Protein content of whole untreated adult Hypsibius exemplaris tardigrades [1-270 of 2704]

Adult tardigrades of the species Hypsibius exemplaris were collected in pools of roughly ten thousand animals, without any treatment. The animals were sonicated whole, and the soluble proteins were digested and fractionated at high pH before label-free LC-MS/MS. Tardigrades make families of protein found only in their lineage, such as the secreted and cytosolic heat-soluble proteins (SAHS and CAHS), which are thought to help them survive desiccation and other stresses.

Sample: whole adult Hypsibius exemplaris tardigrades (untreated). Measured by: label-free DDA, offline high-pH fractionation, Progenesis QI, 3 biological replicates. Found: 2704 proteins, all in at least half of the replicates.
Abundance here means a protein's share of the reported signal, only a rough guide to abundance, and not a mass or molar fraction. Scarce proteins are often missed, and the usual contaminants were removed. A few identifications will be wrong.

| Rank | Gene name | Description | Amount (ppm) |
| --- | --- | --- | --- |
| 1 | BV898_02877 | Actin, cytoplasmic 1 | 79000 |
| 2 | BV898_04117 | Vitellogenin-6 | 49000 |
| 3 | BV898_01897 | Myosin heavy chain, muscle | 31000 |
| 4 | BV898_02601 | Paramyosin | 17000 |
| 5 | BV898_03848 | Elongation factor 1-alpha | 16000 |
| 6 | BV898_01613 | Histone H4 | 16000 |
| 7 | BV898_00233 | Arginine kinase | 14000 |
| 8 | BV898_10871 | Tropomyosin | 13000 |
| 9 | BV898_09600 | 14-3-3 protein zeta | 9600 |
| 10 | BV898_05797 | Heat shock cognate 71 kDa protein | 8700 |
| 11 | BV898_04796 | Twitchin | 8700 |
| 12 | BV898_12670 | Putative Retinitis pigmentosa 9 protein-like protein | 8000 |
| 13 | BV898_02899 | Filamin-A | 7900 |
| 14 | BV898_04198 | ATP synthase subunit beta | 7100 |
| 15 | BV898_12581 | 78 kDa glucose-regulated protein | 7100 |
| 16 | BV898_06676 | Phosphopyruvate hydratase | 7000 |
| 17 | BV898_04480 | Clathrin interactor 1 | 6700 |
| 18 | BV898_04401 | Heat shock protein 70 B2 | 6700 |
| 19 | BV898_03326 | Putative Myosin, essential light chain | 5900 |
| 20 | BV898_08135 | Spectrin beta chain | 5900 |
| 21 | BV898_06581 | Glyceraldehyde-3-phosphate dehydrogenase | 5200 |
| 22 | BV898_00862 | Elongation factor 2 | 5100 |
| 23 | BV898_00099 | Putative Apolipoprotein B-100 | 5100 |
| 24 | BV898_04023 | Catalase | 5000 |
| 25 | BV898_12585 | Putative Hematopoietic prostaglandin D synthase | 5000 |
| 26 | BV898_11402 | Arginine kinase | 4900 |
| 27 | BV898_08330 | Vitellogenin-6 | 4900 |
| 28 | BV898_03895 | Calreticulin | 4800 |
| 29 | BV898_06070 | MARVEL domain-containing protein | 4800 |
| 30 | SAHS 53582 | Secretory-abundant heat soluble protein 53582 | 4600 |
| 31 | BV898_14011 | Ig-like domain-containing protein | 4500 |
| 32 | BV898_12494 | Spectrin alpha chain | 4500 |
| 33 | BV898_05798 | Heat shock protein HSP 90-alpha | 4400 |
| 34 | BV898_01614 | Histone H3 | 4400 |
| 35 | BV898_04959 | 40S ribosomal protein S9 | 4300 |
| 36 | BV898_05575 | 40S ribosomal protein S3-B | 4200 |
| 37 | BV898_05793 | Heat shock cognate 71 kDa protein | 4200 |
| 38 | BV898_09557 | Tubulin beta chain | 4200 |
| 39 | BV898_00068 | Putative Myosin regulatory light chain sqh | 4200 |
| 40 | BV898_00830 | 60S acidic ribosomal protein P0 | 4100 |
| 41 | BV898_11086 | Histone H2A | 4000 |
| 42 | BV898_11321 | Transforming growth factor-beta-induced protein ig-h3 | 3800 |
| 43 | BV898_13113 | 60S ribosomal protein L4-B | 3800 |
| 44 | SAHS 64681 | Secretory-abundant heat soluble protein 64681 | 3800 |
| 45 | BV898_08081 | 60S ribosomal protein L7a | 3800 |
| 46 | BV898_04634 | Putative histone H3.2 | 3700 |
| 47 | BV898_00737 | Tetraspanin | 3600 |
| 48 | BV898_07445 | Glutamate dehydrogenase (NAD(P)(+)) | 3500 |
| 49 | SAHS 33020 | Secretory-abundant heat soluble protein 33020 | 3500 |
| 50 | BV898_05466 | Papilin | 3500 |
| 51 | BV898_06823 | Protein disulfide-isomerase A3 | 3300 |
| 52 | BV898_08339 | Histone H2B | 3200 |
| 53 | BV898_03090 | Peptidyl-prolyl cis-trans isomerase | 3100 |
| 54 | BV898_01527 | Nudix hydrolase domain-containing protein | 3000 |
| 55 | BV898_10615 | 40S ribosomal protein S2 | 3000 |
| 56 | BV898_10358 | Alpha-actinin, sarcomeric | 2900 |
| 57 | BV898_13708 | Calcium-binding protein 39-like | 2900 |
| 58 | BV898_07072 | HMG box domain-containing protein | 2900 |
| 59 | BV898_05127 | Alcohol dehydrogenase | 2900 |
| 60 | BV898_00289 | Actin-interacting protein 1 | 2800 |
| 61 | BV898_06528 | Ankyrin-2 | 2700 |
| 62 | BV898_00331 | Putative aminopeptidase W07G4.4 | 2700 |
| 63 | BV898_07701 | ADP/ATP translocase | 2700 |
| 64 | BV898_08459 | RNA helicase | 2600 |
| 65 | BV898_12575 | Putative 40S ribosomal protein S19 | 2600 |
| 66 | BV898_00505 | Pyruvate kinase | 2600 |
| 67 | BV898_08332 | Sodium/potassium-transporting ATPase subunit alpha | 2600 |
| 68 | BV898_02503 | Putative NADH dehydrogenase [ubiquinone] 1 alpha subcomplex subunit 8 | 2500 |
| 69 | BV898_05579 | Phosphoglycerate kinase | 2500 |
| 70 | BV898_09563 | Voltage-dependent anion-selective channel protein 2 | 2400 |
| 71 | BV898_06829 | Citrate synthase | 2400 |
| 72 | BV898_12653 | 40S ribosomal protein S4 | 2400 |
| 73 | BV898_06826 | 60 kDa heat shock protein, mitochondrial | 2300 |
| 74 | BV898_08827 | Guanine nucleotide-binding protein subunit beta-2-like 1 | 2300 |
| 75 | BV898_13219 | Putative Glutathione S-transferase 1 | 2300 |
| 76 | BV898_03464 | Sushi domain-containing protein | 2300 |
| 77 | BV898_00195 | Metalloendopeptidase | 2200 |
| 78 | BV898_06408 | Transketolase-like protein 2 | 2200 |
| 79 | BV898_02933 | Translocon-associated protein subunit gamma | 2200 |
| 80 | BV898_08762 | Troponin C | 2200 |
| 81 | BV898_10873 | WH2 domain-containing protein | 2100 |
| 82 | BV898_10135 | Calbindin-32 | 2100 |
| 83 | BV898_03502 | Putative Glutathione S-transferase 1 | 2000 |
| 84 | BV898_01914 | H(+)-transporting two-sector ATPase | 2000 |
| 85 | BV898_09343 | Alpha-1,4 glucan phosphorylase | 2000 |
| 86 | BV898_11115 | Calponin | 2000 |
| 87 | BV898_13230 | Adenylyl cyclase-associated protein 1 | 2000 |
| 88 | BV898_01079 | Glycine-rich cell wall structural protein 1.8-like | 1900 |
| 89 | BV898_04804 | Vesicle-fusing ATPase | 1900 |
| 90 | BV898_09062 | Protein dumpy-20 | 1900 |
| 91 | BV898_02768 | Putative Translationally-controlled tumor protein-like protein | 1800 |
| 92 | BV898_04010 | 60S ribosomal protein L5 | 1800 |
| 93 | BV898_05623 | 40S ribosomal protein S18 | 1800 |
| 94 | BV898_00824 | 60S ribosomal protein L6 | 1800 |
| 95 | BV898_09325 | Aldose reductase | 1800 |
| 96 | BV898_02219 | 60S ribosomal protein L26 | 1700 |
| 97 | BV898_03794 | Tubulin alpha chain | 1700 |
| 98 | BV898_01427 | Adenosylhomocysteinase | 1700 |
| 99 | BV898_12584 | Putative glutathione S-transferase 8 | 1700 |
| 100 | BV898_10247 | Nucleoside diphosphate kinase | 1700 |
| 101 | BV898_01753 | Histone H2B | 1700 |
| 102 | BV898_03793 | Tubulin alpha chain | 1700 |
| 103 | BV898_12551 | 40S ribosomal protein S12 | 1700 |
| 104 | BV898_08106 | Four and a half LIM domains protein 2 | 1600 |
| 105 | BV898_06670 | Putative Tat-binding-like protein 7 | 1600 |
| 106 | BV898_11621 | Calbindin-32 | 1600 |
| 107 | BV898_09756 | Methyl-accepting transducer domain-containing protein | 1600 |
| 108 | BV898_04799 | 60S ribosomal protein L8 | 1600 |
| 109 | BV898_01102 | Isocitrate dehydrogenase | 1600 |
| 110 | BV898_08139 | 40S ribosomal protein S23 | 1600 |
| 111 | BV898_03990 | Clathrin heavy chain | 1600 |
| 112 | BV898_06985 | Fibronectin type III domain-containing protein | 1500 |
| 113 | A0A125S9M5 | Lamin-2 | 1500 |
| 114 | BV898_01885 | 40S ribosomal protein S6 | 1500 |
| 115 | BV898_03731 | Triosephosphate isomerase | 1500 |
| 116 | BV898_03465 | CUB domain-containing protein | 1500 |
| 117 | BV898_11190 | Laminin subunit alpha | 1500 |
| 118 | BV898_12899 | Pyruvate carboxylase | 1500 |
| 119 | BV898_13200 | Beta-glucosidase | 1500 |
| 120 | BV898_08633 | Tudor-knot domain-containing protein | 1500 |
| 121 | BV898_02624 | 60S ribosomal protein L3 | 1500 |
| 122 | BV898_06957 | Sodium/potassium-transporting ATPase subunit alpha | 1500 |
| 123 | BV898_03501 | Putative Glutathione S-transferase 1 | 1500 |
| 124 | BV898_11407 | Putative Histone H1-delta | 1500 |
| 125 | BV898_06792 | 60S ribosomal protein L13 | 1500 |
| 126 | BV898_13233 | Aconitate hydratase, mitochondrial | 1500 |
| 127 | BV898_13589 | PDZ domain-containing protein | 1500 |
| 128 | BV898_06702 | Putative Troponin T | 1400 |
| 129 | BV898_03425 | Sodium/potassium-transporting ATPase subunit beta-2 | 1400 |
| 130 | BV898_01780 | Endoplasmin | 1400 |
| 131 | BV898_04474 | Aquaporin-10 | 1400 |
| 132 | BV898_01076 | Metallothionein-like protein 1 | 1400 |
| 133 | BV898_09438 | 40S ribosomal protein S11 | 1400 |
| 134 | BV898_09760 | RNA helicase | 1400 |
| 135 | BV898_09539 | Histone H1 | 1400 |
| 136 | BV898_02344 | Serine/arginine-rich splicing factor 2 | 1400 |
| 137 | BV898_13788 | Nidogen-1 | 1400 |
| 138 | BV898_08120 | 60S ribosomal protein L38 | 1400 |
| 139 | BV898_05699 | Mitochondrial-processing peptidase subunit beta | 1400 |
| 140 | BV898_06991 | Neuroglian | 1300 |
| 141 | BV898_03587 | Basigin | 1300 |
| 142 | BV898_03446 | 6-phosphogluconate dehydrogenase, decarboxylating | 1300 |
| 143 | BV898_04654 | Phosphoenolpyruvate carboxykinase (GTP) | 1300 |
| 144 | BV898_10386 | Vacuolar proton pump subunit B | 1300 |
| 145 | BV898_11411 | 60S ribosomal protein L30 | 1300 |
| 146 | BV898_06105 | Cpw-wpc domain-containing protein | 1300 |
| 147 | BV898_04676 | Guanine nucleotide-binding protein G(O) subunit alpha | 1300 |
| 148 | BV898_07818 | 40S ribosomal protein S16 | 1300 |
| 149 | BV898_03596 | Transaldolase | 1300 |
| 150 | BV898_10212 | Histone H2A | 1300 |
| 151 | BV898_13769 | 40S ribosomal protein S20 | 1300 |
| 152 | BV898_13592 | HABP4_PAI-RBP1 domain-containing protein | 1300 |
| 153 | BV898_11030 | Heat shock protein 105 kDa | 1300 |
| 154 | BV898_01950 | DUF2382 domain-containing protein | 1300 |
| 155 | BV898_11473 | 40S ribosomal protein S13 | 1300 |
| 156 | BV898_07788 | Calponin-homology (CH) domain-containing protein | 1300 |
| 157 | BV898_07022 | Formyltetrahydrofolate dehydrogenase | 1200 |
| 158 | BV898_00941 | T-complex protein 1 subunit theta | 1200 |
| 159 | BV898_07018 | ShKT domain-containing protein | 1200 |
| 160 | BV898_02890 | Calcium-transporting ATPase | 1200 |
| 161 | BV898_13265 | 60S ribosomal protein L27a | 1200 |
| 162 | BV898_02590 | Alanine--tRNA ligase | 1200 |
| 163 | BV898_06645 | Staphylococcal nuclease domain-containing protein | 1200 |
| 164 | BV898_08210 | Chitin-binding type-2 domain-containing protein | 1200 |
| 165 | BV898_04810 | Vinculin | 1200 |
| 166 | BV898_09870 | Ribosomal protein | 1200 |
| 167 | BV898_14009 | NADH dehydrogenase [ubiquinone] 1 alpha subcomplex subunit 12 | 1200 |
| 168 | BV898_02959 | Titin | 1200 |
| 169 | BV898_06781 | 40S ribosomal protein S15 | 1100 |
| 170 | BV898_13884 | Pyruvate dehydrogenase E1 component subunit alpha | 1100 |
| 171 | BV898_09025 | AA1-like domain-containing protein | 1100 |
| 172 | BV898_00093 | Profilin | 1100 |
| 173 | BV898_07185 | 40S ribosomal protein S14 | 1100 |
| 174 | BV898_03581 | Titin | 1100 |
| 175 | BV898_06842 | Neurofilament heavy polypeptide | 1100 |
| 176 | BV898_13339 | 60S ribosomal protein L11 | 1100 |
| 177 | BV898_04849 | Putative 40S ribosomal protein S17 | 1100 |
| 178 | BV898_06922 | CD109 antigen | 1100 |
| 179 | BV898_08161 | Chitin-binding type-2 domain-containing protein | 1100 |
| 180 | BV898_05108 | Putative 60S ribosomal protein L22-like 1 | 1100 |
| 181 | BV898_04183 | Ig-like domain-containing protein | 1100 |
| 182 | BV898_11289 | Transmembrane protein | 1100 |
| 183 | BV898_11189 | UDP-glucose 4-epimerase | 1100 |
| 184 | BV898_08708 | Ras-related protein Rab-1A | 1100 |
| 185 | BV898_13150 | 60S ribosomal protein L10 | 1100 |
| 186 | BV898_02263 | Sorbitol dehydrogenase | 1100 |
| 187 | BV898_11018 | Glycerol-3-phosphate dehydrogenase | 1100 |
| 188 | BV898_04276 | Laminin subunit gamma-1 | 1100 |
| 189 | BV898_11609 | Putative Fragile X mental retardation syndrome-related protein 1 | 1000 |
| 190 | BV898_12431 | Aspartate aminotransferase | 1000 |
| 191 | BV898_05794 | Myo-inositol-1-phosphate synthase GAPDH-like domain-containing protein | 1000 |
| 192 | BV898_13965 | 60S ribosomal protein L18 | 1000 |
| 193 | BV898_06439 | MIF4G domain-containing protein | 1000 |
| 194 | BV898_05627 | Sema domain-containing protein | 1000 |
| 195 | BV898_00022 | Protein kinase domain-containing protein | 1000 |
| 196 | BV898_02455 | Actin-related protein 2 | 990 |
| 197 | BV898_06945 | Putative Fatty acid-binding protein, heart | 970 |
| 198 | BV898_07340 | Tubulin alpha chain | 970 |
| 199 | BV898_03598 | Dipeptidyl peptidase 3 | 960 |
| 200 | BV898_01838 | Malate dehydrogenase | 960 |
| 201 | BV898_06377 | Chitin-binding type-2 domain-containing protein | 950 |
| 202 | BV898_04277 | 4-hydroxyphenylpyruvate dioxygenase | 940 |
| 203 | BV898_04855 | Profilin | 940 |
| 204 | BV898_10898 | Guanine nucleotide-binding protein G(S) subunit alpha | 940 |
| 205 | BV898_00059 | Cytosolic purine 5'-nucleotidase | 930 |
| 206 | BV898_01860 | Putative 26S proteasome non-ATPase regulatory subunit 3 | 930 |
| 207 | BV898_12338 | Metalloendopeptidase | 920 |
| 208 | BV898_11919 | Putative Fatty acid-binding protein, adipocyte | 910 |
| 209 | BV898_12517 | EF-hand domain-containing protein | 910 |
| 210 | BV898_01769 | Pyruvate dehydrogenase E1 component subunit beta | 910 |
| 211 | BV898_12749 | Putative Troponin I | 900 |
| 212 | BV898_08419 | Stress-70 protein, mitochondrial | 890 |
| 213 | BV898_04374 | Phytanoyl-CoA dioxygenase domain-containing protein 1 | 890 |
| 214 | BV898_13829 | Putative High mobility group protein DSP1 | 890 |
| 215 | BV898_04008 | 60S acidic ribosomal protein P2 | 890 |
| 216 | BV898_02206 | Rab GDP dissociation inhibitor beta | 880 |
| 217 | BV898_02207 | Putative Apolipoprotein D | 870 |
| 218 | BV898_04288 | Putative Y-box factor-like protein | 870 |
| 219 | BV898_12391 | Serine/threonine-protein kinase Chk1 | 870 |
| 220 | BV898_08927 | Putative Hematopoietic prostaglandin D synthase | 860 |
| 221 | BV898_09705 | Cullin-4A | 860 |
| 222 | BV898_11087 | Oxoglutarate dehydrogenase (succinyl-transferring) | 860 |
| 223 | BV898_07547 | 60S ribosomal protein L23 | 850 |
| 224 | BV898_01826 | Peroxiredoxin-1 | 850 |
| 225 | BV898_12546 | Putative WD repeat and SOCS box-containing protein 1 | 850 |
| 226 | BV898_08342 | 40S ribosomal protein S25 | 850 |
| 227 | BV898_11892 | Putative Elongation factor 1-delta | 840 |
| 228 | BV898_09937 | Putative Cytochrome b561 | 840 |
| 229 | BV898_06403 | T-complex protein 1 subunit gamma | 840 |
| 230 | BV898_08672 | Aldehyde dehydrogenase, mitochondrial | 840 |
| 231 | BV898_12492 | Spectrin alpha chain | 840 |
| 232 | BV898_06814 | Tubulin beta chain | 840 |
| 233 | BV898_08873 | Calcium-transporting ATPase | 830 |
| 234 | BV898_11225 | Serine hydroxymethyltransferase | 830 |
| 235 | BV898_12310 | Angiotensin-converting enzyme | 830 |
| 236 | BV898_03472 | MARVEL domain-containing protein | 820 |
| 237 | BV898_02913 | Succinate--CoA ligase | 820 |
| 238 | BV898_06571 | 3-ketoacyl-CoA thiolase, mitochondrial | 800 |
| 239 | BV898_08185 | Chitin-binding type-2 domain-containing protein | 790 |
| 240 | BV898_14299 | Glucose-6-phosphate isomerase | 780 |
| 241 | BV898_02634 | Serine/arginine-rich splicing factor 1 | 770 |
| 242 | BV898_00635 | 60S ribosomal protein L35 | 770 |
| 243 | BV898_05676 | D-3-phosphoglycerate dehydrogenase | 770 |
| 244 | BV898_00396 | Annexin | 760 |
| 245 | BV898_00662 | Allene oxide synthase-lipoxygenase protein | 760 |
| 246 | BV898_00509 | Phosphoglucomutase-1 | 760 |
| 247 | BV898_13613 | Vigilin | 750 |
| 248 | BV898_07546 | Xanthine dehydrogenase | 750 |
| 249 | BV898_11611 | Carboxypeptidase E | 740 |
| 250 | BV898_03742 | 60S ribosomal protein L14 | 730 |
| 251 | BV898_05850 | Adenylosuccinate synthetase | 730 |
| 252 | BV898_10120 | Putative Peflin | 730 |
| 253 | BV898_10345 | Guanine nucleotide-binding protein G(Q) subunit alpha | 730 |
| 254 | BV898_05089 | Quinone oxidoreductase | 720 |
| 255 | BV898_12544 | Mucin-5AC | 720 |
| 256 | BV898_01301 | Transcriptional regulator icp22 | 710 |
| 257 | BV898_05873 | Quinone oxidoreductase | 710 |
| 258 | BV898_13210 | 60S ribosomal protein L35a | 700 |
| 259 | BV898_08343 | Serine/threonine-protein phosphatase 2A 65 kDa regulatory subunit A alpha isoform | 700 |
| 260 | BV898_06828 | 10 kDa heat shock protein, mitochondrial | 700 |
| 261 | BV898_10897 | Aspartate aminotransferase | 700 |
| 262 | BV898_08153 | Chitin-binding type-2 domain-containing protein | 690 |
| 263 | BV898_09748 | Electron transfer flavoprotein subunit beta | 690 |
| 264 | CAHS 89226 | Cytosolic-abundant heat soluble protein 89226 | 690 |
| 265 | BV898_03600 | Putative 60S ribosomal protein L44 | 680 |
| 266 | BV898_01090 | Secreted protein | 680 |
| 267 | BV898_00014 | Fatty acid synthase | 680 |
| 268 | BV898_00724 | Putative Muscle LIM protein 1 | 680 |
| 269 | BV898_01277 | Laminin subunit beta-1 | 680 |
| 270 | BV898_12463 | Putative Rho GDP-dissociation inhibitor 1 | 680 |

Contractile proteins dominate the top of the list: actin, muscle myosin heavy chain, paramyosin, tropomyosin and twitchin. This reflects the body-wall musculature of the whole animal. Vitellogenin, a yolk protein, ranks second, and several SAHS proteins appear among the fifty most abundant, whereas the one CAHS protein listed sits near the bottom.